SCO4472 – Secreted protein, Streptomyces coelicolor

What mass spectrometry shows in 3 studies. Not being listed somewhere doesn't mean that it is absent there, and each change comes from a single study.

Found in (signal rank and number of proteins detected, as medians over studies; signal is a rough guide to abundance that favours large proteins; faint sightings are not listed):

cultured cells  #700 of 1800 (3 studies, 430 to 1400)

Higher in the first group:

strain 2H1I vs wild type [Streptomyces coelicolor colonies grown on SFM agar]: 2.8-fold (n=3)
strain 8H1B vs wild type [Streptomyces coelicolor colonies grown on SFM agar]: 2.2-fold (n=3)
strain 9H1A vs wild type [Streptomyces coelicolor colonies grown on SFM agar]: 1.9-fold (n=3)
strain 9H1B vs wild type [Streptomyces coelicolor colonies grown on SFM agar]: 2.1-fold (n=3)